Probable [pyruvate dehydrogenase (acetyl-transferring)] kinase, mitochondrial (pdhk-2) in Caenorhabditis elegans

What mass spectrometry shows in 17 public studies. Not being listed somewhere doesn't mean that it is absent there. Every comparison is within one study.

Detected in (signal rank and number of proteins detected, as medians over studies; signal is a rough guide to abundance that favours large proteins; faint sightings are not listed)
dauer larva [#390 of 3100 (1 study)]
larva [#490 of 3300 (1 study)]
young adult [#1300 of 5400 (1 study)]
whole organism [#1600 of 5100 (3 studies, 1600 to 1900)]
whole animal [#1800 of 4700 (4 studies, 1300 to 2800)]
L4 larva [#2200 of 6000 (1 study)]
whole body [#2500 of 5200 (6 studies, 1600 to 3300)]

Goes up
adult day 5 vs adult day 1, in single whole adult Caenorhabditis elegans worms: 1.7-fold (n=11)
daf-2(e1370) vs wild type, both at day 15 of adulthood, in whole adult C. elegans worms: 4.8-fold (n=4)

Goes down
added Sip1 vs no added chaperone, in soluble fraction of lysate from non-synchronized hsp-17 deletion Caenorhabditis elegans heated at 37 °C: 2.2-fold (n=4)
day 15 vs day 1 of adulthood, wild type, in whole adult C. elegans worms: 5.1-fold (n=4)

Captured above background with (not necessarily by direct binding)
UFD-3 TurboID pull-down vs no TurboID control, in streptavidin pull-downs from Caenorhabditis elegans worms: quantified only in UFD-3 TurboID (n=3)
Sip1 pull-down vs pre-immune serum control, at 20 °C, in antiserum co-immunoprecipitations from lysate of mixed-stage Caenorhabditis elegans worms: quantified only in Sip1 20 °C (n=3)
Hsp16.2 pull-down vs pre-immune serum control, at 20 °C, in antiserum co-immunoprecipitations from lysate of mixed-stage Caenorhabditis elegans worms: quantified only in Hsp16.2 20 °C (n=3)
Sip1 pull-down vs pre-immune serum control, at 37 °C, in antiserum co-immunoprecipitations from lysate of mixed-stage Caenorhabditis elegans worms: quantified only in Sip1 37 °C (n=3)